== S-adenosyl-L-methionine-dependent methyltransferases superfamily protein (At4g22530) in Arabidopsis thaliana ==

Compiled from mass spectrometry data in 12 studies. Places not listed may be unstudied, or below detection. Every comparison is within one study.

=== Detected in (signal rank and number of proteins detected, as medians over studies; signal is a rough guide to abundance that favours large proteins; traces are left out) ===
• root: #1200 of 7100 (2 studies, 690 to 1700)
• seedling: #3200 of 6100 (3 studies, 2600 to 4100)
• seed: #4400 of 7800 (1 study)
• whole plant: #4700 of 7700 (2 studies, 2300 to 7100)

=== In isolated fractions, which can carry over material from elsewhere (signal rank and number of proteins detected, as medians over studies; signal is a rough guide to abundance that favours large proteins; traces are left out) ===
• cell suspension culture, soluble fraction: #1400 of 6000 (1 study)

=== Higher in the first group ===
• ciaf1-1 mutant vs wild type Col-0 [leaves of mature rosette of Arabidopsis thaliana]: 1.3× (n=2)
• Cvi-0 vs Col-0, imbibed seeds, monosomal fraction [seeds of Arabidopsis thaliana accession Cvi-0 vs seeds of Arabidopsis thaliana accession Col-0]: 2.4× (n=3)
• 150 mM NaCl for 2 days vs untreated, in Col-0 [seedlings of Arabidopsis thaliana Col-0]: 3.4× (n=3)
• nitrogen starvation vs control with nitrogen [Arabidopsis thaliana Col-0 plants]: 2.5× (n=4)
• nitrogen starvation vs control with nitrogen, in atg5 knockout [Arabidopsis thaliana plants]: 3× (n=4)
• nitrogen starvation vs control with nitrogen, in atg7 knockout [Arabidopsis thaliana plants]: 3.3× (n=4)
• nitrogen starvation vs control with nitrogen, in atg8 nine-gene mutant [Arabidopsis thaliana plants]: 9× (n=4)